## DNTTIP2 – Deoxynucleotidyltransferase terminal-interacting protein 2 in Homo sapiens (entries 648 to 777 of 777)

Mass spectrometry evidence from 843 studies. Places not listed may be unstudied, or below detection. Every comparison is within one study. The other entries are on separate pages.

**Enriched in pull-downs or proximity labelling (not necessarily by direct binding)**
  BirA*-ARGLU1 pull-down vs BirA* alone, both vehicle-treated, in BioID streptavidin pull-downs of BirA*-ARGLU1 from human Flp-In T-REx 293 cells vs streptavidin pull-downs of BirA* control from human Flp-In T-REx 293 cells: 22-fold (n=2)
  BirA-ADAR1 p110 vs BirA-GFP, untreated, in BioID proximity-labeling pull-downs from human Flp-In T-REx 293 cells: quantified only in p110 untreated (n=3)
  BirA-ADAR1 p110 vs BirA-GFP, both interferon alpha 2a treated, in BioID proximity-labeling pull-downs from human Flp-In T-REx 293 cells: quantified only in p110 IFN (n=3)
  BirA-ADAR1 p110 vs BirA-GFP, both poly(I:C) treated, in BioID proximity-labeling pull-downs from human Flp-In T-REx 293 cells: 4.3-fold (n=3)
  BirA-ADAR1 p110 EAA mutant vs BirA-GFP, untreated, in BioID proximity-labeling pull-downs from human Flp-In T-REx 293 cells: quantified only in p110 EAA untreated (n=3)
  BirA-ADAR1 p110 EAA mutant vs BirA-GFP, both interferon alpha 2a treated, in BioID proximity-labeling pull-downs from human Flp-In T-REx 293 cells: quantified only in p110 EAA IFN (n=3)
  DDX5 IP vs IgG IP, SINV-infected, in anti-DDX5 immunoprecipitates from human HCT116 cells: quantified only in SINV DDX5 (n=3)
  UTP4-GFP pull-down vs control, in anti-GFP pull-downs from human HCT116 cells: 8.3-fold (n=3)
  TSR1-GFP pull-down vs untagged control, in anti-GFP pull-downs from human HCT116 cells: 2.7-fold (n=3)
  PES1-GFP pull-down vs untagged control, in anti-GFP pull-downs from human HCT116 cells: 4-fold (n=5)
  GTPBP4-GFP pull-down vs untagged control, in GFP-trap pull-downs from human HCT116 cells: 2.7-fold (n=3)
  RPN11-tag pull-down vs untagged wild-type control, both crosslinked, in streptavidin pull-downs from human HCT116 cells: quantified only in RPN11 bait (n=2)
  TurboID-UPF3B wild type vs TurboID control, in proximity-labelled proteins in human Flp-In T-REx 293 UPF3B knockout cells: quantified only in UPF3B wild type (n=3)
  EPOP L40A pull-down vs GFP alone, in anti-FLAG pull-downs from human HEK293 cells stably expressing FLAG-HA-EPOP vs anti-FLAG pull-downs from human HEK293 cells stably expressing FLAG-HA-GFP: quantified only in EPOP L40A (n=4)
  EPOP C-terminal mutant pull-down vs GFP alone, in anti-FLAG pull-downs from human HEK293 cells stably expressing FLAG-HA-EPOP vs anti-FLAG pull-downs from human HEK293 cells stably expressing FLAG-HA-GFP: quantified only in EPOP Cterm mutant (n=4)
  tLT330-BirA*Flag pull-down vs BirA*Flag alone, in streptavidin pull-downs from human HEK293 cells: 3.1-fold (n=3)
  eGFP-FAN1 pull-down vs parental cells without GFP-FAN1, in GFP-Trap pull-downs from nuclear-enriched extracts of human HEK293 Flp-In T-REx cells: 2.6-fold (n=4)
  Flag-GNL3 pull-down vs Flag vector control pull-down, in anti-Flag pull-downs from human HEK293 cells stably expressing Flag vector or Flag-GNL3: quantified only in Flag-GNL3 (n=3)
  ZBTB11-GFP pull-down vs GFP alone, in anti-GFP chromatin pull-downs from human HEK293T cells with doxycycline-induced GFP-tagged protein: quantified only in ZBTB11-GFP (n=2)
  ZBTB7A-GFP pull-down vs GFP alone, in anti-GFP chromatin pull-downs from human HEK293T cells with doxycycline-induced GFP-tagged protein: quantified only in ZBTB7A-GFP (n=2)
  GFP-TRIB3 pull-down vs GFP alone, in anti-GFP pull-downs from human HEK293T cells transiently expressing GFP-fusion proteins: quantified only in TRIB3 WT (n=3)
  GFP-TRIB3 C-terminal deletion pull-down vs GFP alone, in anti-GFP pull-downs from human HEK293T cells transiently expressing GFP-fusion proteins: quantified only in TRIB3 dC (n=3)
  TurboID-FOXQ1 pull-down vs TurboID alone, in streptavidin pull-downs from human HEK293T cells expressing TurboID, treated with biotin: 4.8-fold (n=4)
  TurboID-FOXN4 pull-down vs TurboID alone, in streptavidin pull-downs from human 293T cells expressing TurboID: 5.5-fold (n=3)
  MBD3-3xFLAG pull-down vs untagged control pull-down, in anti-FLAG pull-downs from nuclear extract of human induced pluripotent stem cells: quantified only in MBD3-FLAG (n=3)
  EV RNA-tagged pull-down vs control, 1 h co-incubation, in RNA-binding protein pull-downs from human Jurkat T cells co-incubated with EVs from RBE cells: 4.5-fold (n=3)
  EV RNA-tagged pull-down vs control, 3 h co-incubation, in RNA-binding protein pull-downs from human Jurkat T cells co-incubated with EVs from RBE cells: 11-fold (n=3)
  EV RNA-tagged pull-down vs control, 5 h co-incubation, in RNA-binding protein pull-downs from human Jurkat T cells co-incubated with EVs from RBE cells: 4.5-fold (n=3)
  NDP52 IP vs control IP, both irradiated, in human Group 3 medulloblastoma cells: quantified only in NDP52 IP irradiated (n=3)
  IRF9-TurboID vs TurboID-GFP, both with IFN-α2 for 20 min, in streptavidin pull-downs of biotinylated proteins from human MRC-5/hTERT lung fibroblasts expressing TurboID fusions: 11-fold (n=3)
  Ac4GalNAz-labelled pull-down vs vehicle (DMSO) pull-down, in streptavidin pull-downs of newly synthesized extracellular matrix proteins from human NCI-H358 lung carcinoma cell tumoroids: quantified only in tumoroid Ac4GalNAz (n=4)
  EZH2 ProtA-TurboID vs IgG control, after DMSO, in human NCI-H69 small cell lung cancer cells: 2.4-fold (n=3)
  GFP-FAM111A wild type with doxycycline vs no doxycycline, in GFP-Trap pull-downs from human U2OS cells with doxycycline-inducible GFP-FAM111 constructs: 4-fold (n=3)
  anti-SUMO2/3 IP vs control IgG IP, in wild-type cells, in immunoprecipitates from human U2OS cells: quantified only in WT SUMO2/3 IP (n=3)
  H3K9me3-targeted ProtA-Turbo vs IgG-targeted control, in streptavidin pull-downs after antibody-targeted ProtA-Turbo biotinylation in human U937 cells: 2.2-fold (n=3)
  MXP probe pull-down vs DMSO beads, in pull-downs from lysates of BRCA1-corrected human UWB1.289 ovarian cancer cells: quantified only in Corrected MXP (n=2)
  MXP probe pull-down vs negative-control probe MXP-NC, in pull-downs from lysates of BRCA1-corrected human UWB1.289 ovarian cancer cells: quantified only in Corrected MXP (n=2)

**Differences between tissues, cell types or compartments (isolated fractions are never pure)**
  nucleus vs cytosol, resting cells, in Homo sapiens CD4+ T cells: 6.5-fold higher (n=3)
  nucleus vs cytoplasm in mock-infected cells, in Homo sapiens cultured cells: 360-fold higher (n=4)
  FOXJ1-positive vs FOXJ1-negative epithelium, in laser-microdissected epithelial cells from human fallopian tube lesions and high-grade serous carcinoma: 1.6-fold lower (n=25)
  fibroblasts vs iPSCs, in Homo sapiens: 2-fold lower (n=3)
  foreskin fibroblasts vs H9 embryonic stem cells, in Homo sapiens: 1.7-fold lower (n=3)
  foreskin fibroblasts vs HS980 embryonic stem cells, in Homo sapiens: 1.6-fold lower (n=3)
  nuclear vs cytoplasmic fraction, mock-infected, in Homo sapiens foreskin fibroblasts: 70-fold higher (n=3)
  microsomes vs cell lysate, in human HEK293T cells expressing cleavable epitope-tagged REEP5: 2-fold higher (n=3)
  HUVECs vs iPSCs, in Homo sapiens: 3.4-fold lower (n=3)
  KURAMOCHI vs OVSAHO cells, in Homo sapiens: 1.7-fold lower (n=6)
  KURAMOCHI vs NIHOVCAR3 cells, in Homo sapiens: 1.9-fold lower (n=6)
  CD44-negative GLAST-negative oligodendrocyte-like cells vs CD44-positive GLAST-positive astrocyte-like cells, in sorted cells of the IDH1-mutant astrocytoma-derived line LGG275 after growth factor withdrawal: 1.5-fold higher (n=3)
  nucleus vs whole cell input, in human neural stem cells: 6.4-fold higher (n=4)
  nucleus vs cytosol, in human neural stem cells: 12-fold higher (n=4)

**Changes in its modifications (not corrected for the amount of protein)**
  K746 acetylation (Q5QJE6): HDAC3 knockout with catalytically inactive HDAC3 vs wild type, in human HAP1 cells: 1.4-fold higher (n=3)
  S117 phosphorylation (Q5QJE6): hypoxia and glucose deprivation vs normoxia and glucose-replete, in human 5637 bladder cancer cells: 2.3-fold lower (n=3)
  S117 phosphorylation (Q5QJE6): 30 min anti-IgM stimulation vs unstimulated, both with DMSO solvent, in human BL-2 Burkitt lymphoma cells: 1.3-fold lower (n=2)
  S117 phosphorylation (Q5QJE6): 10% serum (10 min) vs untreated, in human cardiac myocytes (HCM) in culture: 1.8-fold lower (n=4)
  S117 phosphorylation (Q5QJE6): MRTX1257 (24 h) vs DMSO, in human NCI-H358 lung cancer cells: 1.5-fold lower (n=4)
  S117 phosphorylation (Q5QJE6): FGF4 (1 h) vs untreated, in human MCF-7 breast cancer cells: 1.8-fold lower (n=3)
  S117 phosphorylation (Q5QJE6): MRTX1257 (24 h) vs DMSO, in human MIA PaCa-2 pancreatic cancer cells: 1.7-fold lower (n=4)
  S117 phosphorylation (Q5QJE6): cisplatin for 24 h vs untreated, V5 control cells, in human OVCAR5 ovarian cancer cells: quantified only in V5 untreated (n=4)
  S117 phosphorylation (Q5QJE6): cisplatin for 24 h vs untreated, V5-CT45 cells, in human OVCAR5 ovarian cancer cells: quantified only in CT45 untreated (n=4)
  S117 phosphorylation (Q5QJE6): vvDD-IL2 vaccinia virus infection vs mock, in human PANC-1 pancreatic carcinoma cells: 2-fold lower (n=4)
  S117 phosphorylation (Q5QJE6): DYRK1A(WT)-SFB overexpression vs parental, in human RPE-1 retinal pigment epithelial cells: 3.3-fold lower (n=4)
  S117 phosphorylation (Q5QJE6): kinase-dead DYRK1A(K188R)-SFB vs wild-type DYRK1A-SFB overexpression, in human RPE-1 retinal pigment epithelial cells: 2.4-fold higher (n=4)
  S117 phosphorylation (Q5QJE6): 10 µM ALGERNON (72 h) vs untreated, in human U251 glioblastoma cells: 2.1-fold higher (n=4)
  S117 phosphorylation (Q5QJE6): ionizing irradiation vs untreated, urea lysis, in human U2OS osteosarcoma cells: 1.8-fold lower (n=3)
  S117 phosphorylation (Q5QJE6): ionizing irradiation vs untreated, RNA-Bee lysis, in human U2OS osteosarcoma cells: 2-fold lower (n=3)
  S121 phosphorylation (Q5QJE6): 10% serum (10 min) vs untreated, in human DLD-1 cells: 1.8-fold lower (n=4)
  S141 phosphorylation (Q5QJE6): MRTX1257 (72 h) vs DMSO, in human SW837 colorectal cancer cells: 1.4-fold lower (n=4)
  S145 phosphorylation (Q5QJE6): cisplatin for 24 h vs untreated, V5-CT45 cells, in human OVCAR5 ovarian cancer cells: 3.3-fold higher (n=4)
  S145 phosphorylation (Q5QJE6): USP7 inhibitor (4 h) vs untreated, in human retinal pigment epithelial cells: 1.4-fold higher (n=2)
  S184 phosphorylation (Q5QJE6): cardiac progenitor cell EVs (30 min) vs PBS, in human HMEC-1 microvascular endothelial cells: 2.2-fold higher (n=3)
  S189 phosphorylation (Q5QJE6): 30 min anti-IgM stimulation vs unstimulated, both with DMSO solvent, in human BL-2 Burkitt lymphoma cells: 1.9-fold lower (n=2)
  S21 phosphorylation (Q5QJE6): copanlisib plus subasumstat (24 h) vs vehicle control (24 h), in human pancreatic ductal adenocarcinoma cells: 2.3-fold lower (n=3)
  S245 phosphorylation (Q5QJE6): 30 min anti-IgM stimulation vs unstimulated, both with DMSO solvent, in human BL-2 Burkitt lymphoma cells: 1.8-fold lower (n=2)
  S245 phosphorylation (Q5QJE6): Prostetin (250 nM, 1 h) vs DMSO, both stimulated with bFGF, in human D425 medulloblastoma cells: 1.6-fold higher (n=3)
  S251 phosphorylation (Q5QJE6): cisplatin for 24 h vs untreated, V5-CT45 cells, in human OVCAR5 ovarian cancer cells: 2.5-fold lower (n=4)
  S273 phosphorylation (Q5QJE6): cisplatin for 24 h vs untreated, V5 control cells, in human OVCAR5 ovarian cancer cells: 1.8-fold lower (n=4)
  S330 phosphorylation (Q5QJE6): Salmonella infection (30 min) vs uninfected, in human HCT116 cells: 2.3-fold lower (n=3)
  S429 phosphorylation (Q5QJE6): HBSS starvation (1 h) vs fed DMEM, in human A549 cells: 2-fold lower (n=6)
  S429 phosphorylation (Q5QJE6): 30 min anti-IgM stimulation vs unstimulated, both with DMSO solvent, in human BL-2 Burkitt lymphoma cells: 1.6-fold lower (n=2)
  S434 phosphorylation (Q5QJE6): 30 min anti-IgM stimulation vs unstimulated, both with DMSO solvent, in human BL-2 Burkitt lymphoma cells: 1.5-fold lower (n=2)
  S434 phosphorylation (Q5QJE6): Salmonella infection (30 min) vs uninfected, in human HCT116 cells: 2.3-fold lower (n=3)
  S434 phosphorylation (Q5QJE6): Salmonella infection (2 h) vs uninfected, in human HCT116 cells: 1.8-fold lower (n=3)
  S434 phosphorylation (Q5QJE6): copanlisib (24 h) vs vehicle control (24 h), in human pancreatic ductal adenocarcinoma cells: 2-fold lower (n=3)
  S434 phosphorylation (Q5QJE6): copanlisib plus subasumstat (24 h) vs vehicle control (24 h), in human pancreatic ductal adenocarcinoma cells: 2-fold lower (n=3)
  S434 phosphorylation (Q5QJE6): 4 days vs 0 min of differentiation, in human pluripotent stem cells differentiating into cerebral organoids: 1.6-fold lower (n=4)
  S434 phosphorylation (Q5QJE6): 8 days vs 0 min of differentiation, in human pluripotent stem cells differentiating into cerebral organoids: 1.9-fold lower (n=4)
  S434 phosphorylation (Q5QJE6): 10 µM ALGERNON (72 h) vs untreated, in human U251 glioblastoma cells: 1.7-fold higher (n=4)
  S481 phosphorylation (Q5QJE6): 10% serum (10 min) vs untreated, in human HepG2 cells: 25-fold lower (n=4)
  S483 phosphorylation (Q5QJE6): 10% serum (10 min) vs untreated, in human HaCaT cells: 12-fold lower (n=4)
  S483 phosphorylation (Q5QJE6): 10% serum (10 min) vs untreated, in human ML-1 cells: 16-fold lower (n=4)
  S49 phosphorylation (Q5QJE6): copanlisib (24 h) vs vehicle control (24 h), in human pancreatic ductal adenocarcinoma cells: 3.6-fold lower (n=3)
  S49 phosphorylation (Q5QJE6): copanlisib plus subasumstat (24 h) vs vehicle control (24 h), in human pancreatic ductal adenocarcinoma cells: 2.8-fold lower (n=3)
  S512 phosphorylation (Q5QJE6): 4 days vs 0 min of differentiation, in human pluripotent stem cells differentiating into cerebral organoids: 1.5-fold higher (n=4)
  S563 phosphorylation (Q5QJE6): copanlisib (24 h) vs vehicle control (24 h), in human pancreatic ductal adenocarcinoma cells: 2.3-fold lower (n=3)
  S563 phosphorylation (Q5QJE6): copanlisib plus subasumstat (24 h) vs vehicle control (24 h), in human pancreatic ductal adenocarcinoma cells: 2.5-fold lower (n=3)
  S569 phosphorylation (Q5QJE6): 10% serum (10 min) vs untreated, in human HaCaT cells: 6.4-fold higher (n=4)
  S74 phosphorylation (Q5QJE6): SCF (8 min) vs untreated, in human skin-derived mast cells cultured from skin: quantified only in SCF 8 min (n=3)
  S74 phosphorylation (Q5QJE6): SCF (30 min) vs untreated, in human skin-derived mast cells cultured from skin: quantified only in SCF 30 min (n=3)
  S74 phosphorylation (Q5QJE6): SCF (8 min) vs untreated, in human skin-derived mast cells cultured from foreskin tissue: quantified only in SCF 8 min (n=3)
  S74 phosphorylation (Q5QJE6): SCF (30 min) vs untreated, in human skin-derived mast cells cultured from foreskin tissue: quantified only in SCF 30 min (n=3)
  S74 phosphorylation (Q5QJE6): 4 days vs 0 min of differentiation, in human pluripotent stem cells differentiating into cerebral organoids: 1.4-fold lower (n=4)
  S74 phosphorylation (Q5QJE6): 8 days vs 0 min of differentiation, in human pluripotent stem cells differentiating into cerebral organoids: 1.4-fold lower (n=4)
  S88 phosphorylation (Q5QJE6): ionizing irradiation vs untreated, urea lysis, in human U2OS osteosarcoma cells: 3.6-fold lower (n=3)
  T129 phosphorylation (Q5QJE6): activation for 18 h vs unstimulated, in human Jurkat T cells: 2.3-fold lower (n=3)
  T232 phosphorylation (Q5QJE6): 30 min anti-IgM stimulation vs unstimulated, both with DMSO solvent, in human BL-2 Burkitt lymphoma cells: 1.3-fold lower (n=2)
  T232 phosphorylation (Q5QJE6): USP7 inhibitor (2 h) vs untreated, in human retinal pigment epithelial cells: 1.4-fold higher (n=3)
  T232 phosphorylation (Q5QJE6): USP7 inhibitor (4 h) vs untreated, in human retinal pigment epithelial cells: 1.7-fold higher (n=2)
  T232 phosphorylation (Q5QJE6): okadaic acid vs untreated, in human retinal pigment epithelial cells: 1.6-fold higher (n=3)
  T232 phosphorylation (Q5QJE6): DYRK1B-SFB overexpression (doxycycline, 36 h) vs DYRK1B control line, in human RPE1 epithelial cells: 1.3-fold lower (n=2)
  T232 phosphorylation (Q5QJE6): 4 days vs 0 min of differentiation, in human pluripotent stem cells differentiating into cerebral organoids: 1.6-fold lower (n=4)
  T232 phosphorylation (Q5QJE6): 8 days vs 0 min of differentiation, in human pluripotent stem cells differentiating into cerebral organoids: 1.8-fold lower (n=4)
  T232 phosphorylation (Q5QJE6): LB-100 (4 µM, 12 h) vs untreated, in human SW-480 colorectal adenocarcinoma cells: 1.7-fold higher (n=4)
  T232 and/or S236 phosphorylation (Q5QJE6): doxycycline-induced KRAS G12D vs vehicle, in human iPSC-derived alveolar epithelial type 2 cells carrying doxycycline-inducible KRAS G12D: 1.6-fold lower (n=4)
  T329 phosphorylation (Q5QJE6): 8 days vs 0 min of differentiation, in human pluripotent stem cells differentiating into cerebral organoids: 1.3-fold lower (n=4)
  T341 phosphorylation (Q5QJE6): vvDD-IL2 vaccinia virus infection vs mock, in human PANC-1 pancreatic carcinoma cells: 2.3-fold lower (n=4)
  T341 phosphorylation (Q5QJE6): 4 days vs 0 min of differentiation, in human pluripotent stem cells differentiating into cerebral organoids: 1.7-fold lower (n=4)
  T341 phosphorylation (Q5QJE6): 8 days vs 0 min of differentiation, in human pluripotent stem cells differentiating into cerebral organoids: 2.3-fold lower (n=4)
  T433 phosphorylation (Q5QJE6): copanlisib (24 h) vs vehicle control (24 h), in human pancreatic ductal adenocarcinoma cells: 2.2-fold lower (n=3)
  T433 phosphorylation (Q5QJE6): copanlisib plus subasumstat (24 h) vs vehicle control (24 h), in human pancreatic ductal adenocarcinoma cells: 2.1-fold lower (n=3)
  T433 phosphorylation (Q5QJE6): 4 days vs 0 min of differentiation, in human pluripotent stem cells differentiating into cerebral organoids: 1.7-fold lower (n=4)
  T433 phosphorylation (Q5QJE6): 8 days vs 0 min of differentiation, in human pluripotent stem cells differentiating into cerebral organoids: 2.1-fold lower (n=4)
  T61 phosphorylation (Q5QJE6): 30 min anti-IgM stimulation vs unstimulated, both with DMSO solvent, in human BL-2 Burkitt lymphoma cells: 1.8-fold lower (n=2)
  T61 phosphorylation (Q5QJE6): MRTX1257 (24 h) vs DMSO, in human NCI-H358 lung cancer cells: 2.5-fold lower (n=4)
  T61 phosphorylation (Q5QJE6): MRTX1257 (24 h) vs DMSO, in human MIA PaCa-2 pancreatic cancer cells: 2.4-fold lower (n=4)
  T61 phosphorylation (Q5QJE6): LB-100 (4 µM, 12 h) vs untreated, in human SW-480 colorectal adenocarcinoma cells: 3.4-fold higher (n=4)
  T61 phosphorylation (Q5QJE6): MRTX1257 (24 h) vs DMSO, in human SW837 colorectal cancer cells: 1.7-fold lower (n=4)
  T610 phosphorylation (Q5QJE6): 10% serum (10 min) vs untreated, in human BT-474 cells: 1.7-fold higher (n=4)
  T610 phosphorylation (Q5QJE6): USP7 inhibitor (4 h) vs untreated, in human retinal pigment epithelial cells: 1.5-fold higher (n=2)
  T610 phosphorylation (Q5QJE6): okadaic acid vs untreated, in human retinal pigment epithelial cells: 2.1-fold higher (n=3)